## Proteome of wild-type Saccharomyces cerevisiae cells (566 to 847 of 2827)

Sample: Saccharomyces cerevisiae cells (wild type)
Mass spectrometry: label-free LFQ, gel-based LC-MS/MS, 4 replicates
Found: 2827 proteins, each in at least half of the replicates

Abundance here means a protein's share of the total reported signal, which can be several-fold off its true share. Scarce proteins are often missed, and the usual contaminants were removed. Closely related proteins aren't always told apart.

566. Arginine biosynthesis bifunctional protein ArgJ, mitochondrial (ARG7); 210 ppm
567. 26S proteasome regulatory subunit RPN3 (RPN3); 210 ppm
568. DNA-directed RNA polymerases I, II, and III subunit RPABC4 (RPC10); 210 ppm
569. Ribosome biogenesis protein ERB1 (ERB1); 210 ppm
570. ADP-ribosylation factor 2 (ARF2); 210 ppm
571. Replication factor A protein 1 (RFA1); 210 ppm
572. Homocitrate dehydratase, mitochondrial (ACO2); 210 ppm
573. Nicotinate-nucleotide pyrophosphorylase [carboxylating] (BNA6); 210 ppm
574. Saccharopine dehydrogenase [NAD(+), L-lysine-forming] (LYS1); 200 ppm
575. ATP synthase subunit 5, mitochondrial (ATP5); 200 ppm
576. Protein TMA108 (TMA108); 200 ppm
577. 2-isopropylmalate synthase 2, mitochondrial (LEU9); 200 ppm
578. Nuclear polyadenylated RNA-binding protein 4 (HRP1); 200 ppm
579. UPF0674 endoplasmic reticulum membrane protein YNR021W (YNR021W); 200 ppm
580. Ferrochelatase, mitochondrial (HEM15); 200 ppm
581. tRNA (guanine(26)-N(2))-dimethyltransferase, mitochondrial (TRM1); 200 ppm
582. Succinate--CoA ligase [ADP-forming] subunit beta, mitochondrial (LSC2); 200 ppm
583. Protein transport protein SEC13 (SEC13); 200 ppm
584. L-asparaginase 1 (ASP1); 200 ppm
585. 26S proteasome regulatory subunit 8 homolog (RPT6); 200 ppm
586. Methionine aminopeptidase 2 (MAP2); 200 ppm
587. Eukaryotic translation initiation factor 1A (TIF11); 200 ppm
588. Protein translocation protein SEC63 (SEC63); 200 ppm
589. Pumilio homology domain family member 6 (PUF6); 200 ppm
590. Chorismate mutase (ARO7); 200 ppm
591. Maintenance of telomere capping protein 1 (MTC1); 200 ppm
592. Inositol hexakisphosphate and diphosphoinositol-pentakisphosphate kinase (VIP1); 200 ppm
593. Protein PBDC1 homolog (YPL225W); 190 ppm
594. Adenine deaminase (AAH1); 190 ppm
595. ATP-dependent bile acid permease (YBT1); 190 ppm
596. Cytosine deaminase (FCY1); 190 ppm
597. Lon protease homolog, mitochondrial (PIM1); 190 ppm
598. V-type proton ATPase subunit D (VMA8); 190 ppm
599. Prolyl 3,4-dihydroxylase TPA1 (TPA1); 190 ppm
600. Thiosulfate sulfurtransferase TUM1 (TUM1); 190 ppm
601. Glutathione peroxidase-like peroxiredoxin HYR1 (HYR1); 190 ppm
602. Ubiquitin carboxyl-terminal hydrolase 6 (UBP6); 190 ppm
603. Argininosuccinate synthase (ARG1); 190 ppm
604. GrpE protein homolog, mitochondrial (MGE1); 190 ppm
605. Ceramide-binding protein SVF1 (SVF1); 190 ppm
606. Omega-amidase NIT3 (NIT3); 190 ppm
607. Methylthioribose-1-phosphate isomerase (MRI1); 190 ppm
608. GTP-binding protein RHO1 (RHO1); 180 ppm
609. S-formylglutathione hydrolase (YJL068C); 180 ppm
610. NADH-cytochrome b5 reductase 1 (CBR1); 180 ppm
611. Proteasome subunit alpha type-3 (PRE9); 180 ppm
612. Phosphatidylinositol-3-phosphatase SAC1 (SAC1); 180 ppm
613. ATP-dependent RNA helicase DOB1 (MTR4); 180 ppm
614. cAMP-dependent protein kinase regulatory subunit (BCY1); 180 ppm
615. 25S rRNA (cytosine(2870)-C(5))-methyltransferase (NOP2); 180 ppm
616. Sterol-4-alpha-carboxylate 3-dehydrogenase ERG26, decarboxylating (ERG26); 180 ppm
617. Proteasome subunit beta type-4 (PRE1); 180 ppm
618. Vacuolar protein sorting/targeting protein VPS10 (PEP1); 180 ppm
619. AMP deaminase (AMD1); 180 ppm
620. Homoaconitase, mitochondrial (LYS4); 180 ppm
621. UBX domain-containing protein 1 (SHP1); 180 ppm
622. Myosin-2 (MYO2); 180 ppm
623. V-type proton ATPase subunit G (VMA10); 180 ppm
624. FACT complex subunit POB3 (POB3); 170 ppm
625. Glutamine-dependent NAD(+) synthetase (QNS1); 170 ppm
626. Elongator complex protein 1 (IKI3); 170 ppm
627. NADPH-dependent aldehyde reductase ARI1 (ARI1); 170 ppm
628. Glycolipid 2-alpha-mannosyltransferase (KRE2); 170 ppm
629. Cytochrome c peroxidase, mitochondrial (CCP1); 170 ppm
630. DNA-directed RNA polymerases I, II, and III subunit RPABC1 (RPB5); 170 ppm
631. Eukaryotic translation initiation factor 3 subunit G (TIF35); 170 ppm
632. Delta-aminolevulinic acid dehydratase (HEM2); 170 ppm
633. 3-keto-steroid reductase ERG27 (ERG27); 170 ppm
634. Proteasome activator BLM10 (BLM10); 170 ppm
635. Phosphoribosylglycinamide formyltransferase (ADE8); 170 ppm
636. Protein arginine N-methyltransferase 1 (HMT1); 170 ppm
637. Glucose-signaling factor 2 (GSF2); 170 ppm
638. RNA polymerase II degradation factor 1 (DEF1); 170 ppm
639. m7GpppX diphosphatase (DCS1); 170 ppm
640. tRNA(Thr) (cytosine(32)-N(3))-methyltransferase (ABP140); 170 ppm
641. Ribosomal RNA-processing protein 12 (RRP12); 170 ppm
642. LOG family protein YJL055W (YJL055W); 170 ppm
643. Large subunit GTPase 1 (LSG1); 170 ppm
644. 5-aminolevulinate synthase, mitochondrial (HEM1); 170 ppm
645. Protein ZEO1 (ZEO1); 170 ppm
646. Proteasome subunit beta type-6 (PRE7); 160 ppm
647. Probable electron transfer flavoprotein subunit alpha, mitochondrial (AIM45); 160 ppm
648. Proteasome subunit beta type-5 (PRE2); 160 ppm
649. Transcription elongation factor SPT5 (SPT5); 160 ppm
650. Guanine nucleotide exchange factor SRM1 (SRM1); 160 ppm
651. Uncharacterized protein YPR148C (YPR148C); 160 ppm
652. Outer spore wall assembly protein SHE10 (SHE10); 160 ppm
653. Single-stranded DNA-binding protein RIM1, mitochondrial (RIM1); 160 ppm
654. Phosphoacetylglucosamine mutase (PCM1); 160 ppm
655. Glutaredoxin-1 (GRX1); 160 ppm
656. H/ACA ribonucleoprotein complex subunit GAR1 (GAR1); 160 ppm
657. Regulation of enolase protein 1 (REE1); 160 ppm
658. tRNA (guanine-N(7)-)-methyltransferase non-catalytic subunit TRM82 (TRM82); 160 ppm
659. Phosphoserine phosphatase (SER2); 160 ppm
660. Zinc finger chaperone ZPR1 (ZPR1); 160 ppm
661. Cell division control protein 3 (CDC3); 160 ppm
662. Protein transport protein SSS1 (SSS1); 160 ppm
663. Vesicle-associated membrane protein-associated protein SCS2 (SCS2); 160 ppm
664. Co-chaperone protein SBA1 (SBA1); 160 ppm
665. Hsp90 co-chaperone AHA1 (AHA1); 160 ppm
666. Protein ERP1 (ERP1); 150 ppm
667. E3 ubiquitin-protein ligase TOM1 (TOM1); 150 ppm
668. Phosphatidylinositol transfer protein SFH5 (SFH5); 150 ppm
669. Alpha,alpha-trehalose-phosphate synthase [UDP-forming] 56 kDa subunit (TPS1); 150 ppm
670. Phosphomevalonate kinase (ERG8); 150 ppm
671. Calcium-transporting ATPase 1 (PMR1); 150 ppm
672. Protein transport protein SEC61 (SEC61); 150 ppm
673. Probable kynurenine--oxoglutarate transaminase BNA3 (BNA3); 150 ppm
674. Probable electron transfer flavoprotein subunit beta (CIR1); 150 ppm
675. Glycerol-3-phosphate dehydrogenase [NAD(+)] 2, mitochondrial (GPD2); 150 ppm
676. Protein kinase MCK1 (MCK1); 150 ppm
677. ATP-dependent RNA helicase DBP5 (DBP5); 150 ppm
678. Carboxypeptidase Y (PRC1); 150 ppm
679. Proteasome-interacting protein CIC1 (CIC1); 150 ppm
680. Phosphatidylinositol transfer protein PDR16 (PDR16); 150 ppm
681. Alanine aminotransferase, mitochondrial (ALT1); 150 ppm
682. Multisubstrate pseudouridine synthase 7 (PUS7); 150 ppm
683. U3 small nucleolar RNA-associated protein 22 (UTP22); 150 ppm
684. tRNA (guanosine(18)-2'-O)-methyltransferase (TRM3); 150 ppm
685. GTP-binding protein YPT31/YPT8 (YPT31); 150 ppm
686. Probable pseudouridine-5'-phosphatase YKL033W-A (YKL033W-A); 150 ppm
687. Ypt/Rab-type GTPase YPT7 (YPT7); 150 ppm
688. Vacuolar protein 8 (VAC8); 150 ppm
689. 6-phosphogluconolactonase 3 (SOL3); 150 ppm
690. CTP synthase 2 (URA8); 150 ppm
691. Calmodulin (CMD1); 150 ppm
692. GTP-binding protein YPT52 (YPT52); 150 ppm
693. SUMO-conjugating enzyme UBC9 (UBC9); 150 ppm
694. Mitochondrial import inner membrane translocase subunit TIM44 (TIM44); 150 ppm
695. Importin beta SMX1 (SXM1); 140 ppm
696. Glycylpeptide N-tetradecanoyltransferase (NMT1); 140 ppm
697. Squalene epoxidase ERG1 (ERG1); 140 ppm
698. ATP-dependent RNA helicase HAS1 (HAS1); 140 ppm
699. DNA-directed RNA polymerase III subunit RPC1 (RPO31); 140 ppm
700. Hypoxanthine-guanine phosphoribosyltransferase (HPT1); 140 ppm
701. Reduced viability upon starvation protein 161 (RVS161); 140 ppm
702. Acyl-CoA desaturase 1 (OLE1); 140 ppm
703. Aspartokinase (HOM3); 140 ppm
704. Actin-related protein 2/3 complex subunit 2 (ARC35); 140 ppm
705. Coatomer subunit zeta (RET3); 140 ppm
706. Importin subunit beta-3 (PSE1); 140 ppm
707. Protein MLP1 (MLP1); 140 ppm
708. Dihydrolipoyllysine-residue succinyltransferase component of 2-oxoglutarate dehydrogenase complex, mitochondrial (KGD2); 140 ppm
709. ER-derived vesicles protein ERV46 (ERV46); 140 ppm
710. Ribosome-interacting GTPase 1 (RBG1); 140 ppm
711. Protein SEY1 (SEY1); 140 ppm
712. Protein CAJ1 (CAJ1); 140 ppm
713. Folylpolyglutamate synthase (MET7); 140 ppm
714. Periodic tryptophan protein 1 (PWP1); 140 ppm
715. Glutaredoxin-2 (GRX2); 140 ppm
716. External NADH-ubiquinone oxidoreductase 1, mitochondrial (NDE1); 140 ppm
717. Glutathione synthetase GSH2 (GSH2); 140 ppm
718. Ubiquitin carboxyl-terminal hydrolase 3 (UBP3); 140 ppm
719. Dolichyl-phosphate-mannose--protein mannosyltransferase 2 (PMT2); 140 ppm
720. Uridylate kinase (URA6); 140 ppm
721. C-22 sterol desaturase ERG5 (ERG5); 140 ppm
722. Histone-lysine N-methyltransferase, H3 lysine-36 specific (SET2); 130 ppm
723. Prenylated Rab acceptor 1 (YIP3); 130 ppm
724. S-methyl-5'-thioadenosine phosphorylase (MEU1); 130 ppm
725. Heat shock protein 78, mitochondrial (HSP78); 130 ppm
726. Ras-related protein SEC4 (SEC4); 130 ppm
727. Alpha-1,2-mannosyltransferase MNN2 (MNN2); 130 ppm
728. Metacaspase-1 (MCA1); 130 ppm
729. Pyridoxal phosphate homeostasis protein (YBL036C); 130 ppm
730. Protein THO1 (THO1); 130 ppm
731. Cell division control protein 12 (CDC12); 130 ppm
732. Prefoldin subunit 5 (GIM5); 130 ppm
733. (R,R)-butanediol dehydrogenase (BDH1); 130 ppm
734. Nucleolar protein 13 (NOP13); 130 ppm
735. Translation machinery-associated protein 46 (TMA46); 130 ppm
736. Serine/threonine-protein phosphatase T (PPT1); 130 ppm
737. Reduced viability upon starvation protein 167 (RVS167); 130 ppm
738. Ubiquitin-like protein MDY2 (MDY2); 130 ppm
739. 60S ribosomal export protein NMD3 (NMD3); 130 ppm
740. Superkiller protein 3 (SKI3); 130 ppm
741. Trehalose synthase complex regulatory subunit TSL1 (TSL1); 130 ppm
742. Nucleosome assembly protein (NAP1); 130 ppm
743. 5-oxoprolinase (OXP1); 130 ppm
744. Histidinol-phosphate aminotransferase (HIS5); 130 ppm
745. Peptide methionine sulfoxide reductase (MXR1); 130 ppm
746. Inorganic phosphate transporter PHO84 (PHO84); 130 ppm
747. Plasma membrane-associated coenzyme Q6 reductase PGA3 (PGA3); 130 ppm
748. Cerevisin (PRB1); 130 ppm
749. Putative aldehyde dehydrogenase-like protein YHR039C (MSC7); 130 ppm
750. Oxaloacetate tautomerase FMP41, mitochondrial (FMP41); 130 ppm
751. ADP-ribosylation factor-binding protein GGA2 (GGA2); 120 ppm
752. D-2-hydroxyglutarate--pyruvate transhydrogenase DLD2 (DLD2); 120 ppm
753. Small ribosomal subunit protein eS26B (RPS26B); 120 ppm
754. Nucleoporin NUP159 (NUP159); 120 ppm
755. RuvB-like protein 2 (RVB2); 120 ppm
756. Deoxyuridine 5'-triphosphate nucleotidohydrolase (DUT1); 120 ppm
757. Casein kinase II subunit alpha' (CKA2); 120 ppm
758. DNA-directed RNA polymerase I subunit RPA43 (RPA43); 120 ppm
759. FK506-binding protein 4 (FPR4); 120 ppm
760. 4-aminobutyrate aminotransferase (UGA1); 120 ppm
761. Translation initiation factor eIF2B subunit gamma (GCD1); 120 ppm
762. DNA-directed RNA polymerases I, II, and III subunit RPABC2 (RPO26); 120 ppm
763. Hydroxyacylglutathione hydrolase, cytoplasmic isozyme (GLO2); 120 ppm
764. Porphobilinogen deaminase (HEM3); 120 ppm
765. Coatomer subunit delta (RET2); 120 ppm
766. CAAX prenyl protease 1 (STE24); 120 ppm
767. Dynamin-related protein DNM1 (DNM1); 120 ppm
768. Proteasome subunit beta type-1 (PRE3); 120 ppm
769. Pre-mRNA-splicing factor ATP-dependent RNA helicase PRP43 (PRP43); 120 ppm
770. tRNA (guanine-N(7)-)-methyltransferase (TRM8); 120 ppm
771. Eukaryotic translation initiation factor eIF-1 (SUI1); 120 ppm
772. Nucleolar complex protein 2 (NOC2); 120 ppm
773. Actin-related protein 2/3 complex subunit 3 (ARC18); 120 ppm
774. Mannosyl-oligosaccharide glucosidase (CWH41); 120 ppm
775. Myosin light chain 1 (MLC1); 120 ppm
776. Pantoate--beta-alanine ligase (PAN6); 120 ppm
777. High mobility group protein 1 (HMO1); 120 ppm
778. Prohibitin-2 (PHB2); 120 ppm
779. Fatty acid elongase 3 (ELO3); 120 ppm
780. ATP synthase subunit 4, mitochondrial (ATP4); 120 ppm
781. Mitochondrial import inner membrane translocase subunit TIM50 (TIM50); 110 ppm
782. Ribosome biogenesis protein BRX1 (BRX1); 110 ppm
783. DNA-directed RNA polymerase II subunit RPB11 (RPB11); 110 ppm
784. Oxalate--CoA ligase (PCS60); 110 ppm
785. Intracellular protein transport protein USO1 (USO1); 110 ppm
786. Oxygen-dependent coproporphyrinogen-III oxidase (HEM13); 110 ppm
787. Tropomyosin-1 (TPM1); 110 ppm
788. Ribosome biogenesis protein YTM1 (YTM1); 110 ppm
789. Ubiquitin-activating enzyme E1-like (UBA2); 110 ppm
790. Peptidyl-prolyl cis-trans isomerase D (CPR5); 110 ppm
791. Cell wall protein ECM33 (ECM33); 110 ppm
792. Protein AIM2 (AIM2); 110 ppm
793. Delta(24(24(1)))-sterol reductase ERG4 (ERG4); 110 ppm
794. Ribosome biogenesis protein RPF2 (RPF2); 110 ppm
795. Meiotic sister chromatid recombination protein 1 (MSC1); 110 ppm
796. Alpha-1,3-mannosyltransferase MNN1 (MNN1); 110 ppm
797. Myosin tail region-interacting protein MTI1 (BBC1); 110 ppm
798. V-type proton ATPase subunit a, vacuolar isoform (VPH1); 110 ppm
799. Nuclear localization sequence-binding protein (NSR1); 110 ppm
800. Coatomer subunit epsilon (SEC28); 110 ppm
801. Pyruvate carboxylase 1 (PYC1); 110 ppm
802. U3 small nucleolar RNA-associated protein 10 (UTP10); 110 ppm
803. Oxysterol-binding protein homolog 7 (OSH7); 110 ppm
804. Protein SLY1 (SLY1); 110 ppm
805. Constitutive acid phosphatase (PHO3); 110 ppm
806. rDNA transcriptional regulator POL5 (POL5); 110 ppm
807. Ribose-phosphate pyrophosphokinase 4 (PRS4); 110 ppm
808. RNA polymerase-associated protein RTF1 (RTF1); 110 ppm
809. Alpha-1,2-mannosyltransferase MNN5 (MNN5); 110 ppm
810. GTP cyclohydrolase 1 (FOL2); 110 ppm
811. Delta-1-pyrroline-5-carboxylate dehydrogenase, mitochondrial (PUT2); 110 ppm
812. Transposon Ty1-BL Gag-Pol polyprotein (TY1B-BL); 110 ppm
813. Enolase-phosphatase E1 (UTR4); 110 ppm
814. SED5-binding protein 3 (SFB3); 100 ppm
815. Protein phosphatase 2C homolog 2 (PTC2); 100 ppm
816. Golgin IMH1 (IMH1); 100 ppm
817. Serine/threonine-protein phosphatase PP1-2 (GLC7); 100 ppm
818. Heat shock protein 70 homolog LHS1 (LHS1); 100 ppm
819. Ubiquitin domain-containing protein DSK2 (DSK2); 100 ppm
820. Elongator complex protein 2 (ELP2); 100 ppm
821. Mannan polymerase complexes subunit MNN9 (MNN9); 100 ppm
822. Heat shock protein homolog SSE2 (SSE2); 100 ppm
823. 3'(2'),5'-bisphosphate nucleotidase (MET22); 100 ppm
824. Delta(7)-sterol 5(6)-desaturase ERG3 (ERG3); 100 ppm
825. Probable quinone oxidoreductase (ZTA1); 100 ppm
826. Pyruvate dehydrogenase complex protein X component, mitochondrial (PDX1); 100 ppm
827. Ribosome biogenesis protein TSR1 (TSR1); 100 ppm
828. Chromatin structure-remodeling complex protein RSC8 (RSC8); 100 ppm
829. Probable oxidoreductase AIM17 (AIM17); 100 ppm
830. Protein SSD1 (SSD1); 100 ppm
831. Protein SSO2 (SSO2); 100 ppm
832. Golgi to ER traffic protein 4 (GET4); 100 ppm
833. Nuclear cap-binding protein complex subunit 1 (STO1); 100 ppm
834. NET1-associated nuclear protein 1 (NAN1); 100 ppm
835. Citrate/oxoglutarate carrier protein (YHM2); 100 ppm
836. F-actin-capping protein subunit alpha (CAP1); 100 ppm
837. Glutamate 5-kinase (PRO1); 100 ppm
838. Signal recognition particle subunit SRP68 (SRP68); 100 ppm
839. F-actin-capping protein subunit beta (CAP2); 99 ppm
840. La protein homolog (LHP1); 99 ppm
841. Profilin (PFY1); 98 ppm
842. Glycerol 2-dehydrogenase (NADP(+)) (GCY1); 98 ppm
843. Ubiquitin carboxyl-terminal hydrolase RPN11 (RPN11); 98 ppm
844. KRR1 small subunit processome component (KRR1); 98 ppm
845. Pre-rRNA-processing protein PNO1 (PNO1); 98 ppm
846. Signal recognition particle subunit SRP54 (SRP54); 98 ppm
847. Enhancer of translation termination 1 (ETT1); 98 ppm